**Small RNA binding exonuclease protection factor La (SSB) in Felis catus**

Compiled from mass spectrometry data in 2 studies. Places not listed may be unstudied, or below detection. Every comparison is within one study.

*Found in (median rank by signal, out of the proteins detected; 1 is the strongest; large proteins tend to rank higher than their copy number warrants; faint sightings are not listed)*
• connective tissue | no. 750 of 1800 (1 study)
• oocytes | no. 1300 of 3200 (1 study)
• skeletal muscle | no. 1400 of 2100 (1 study)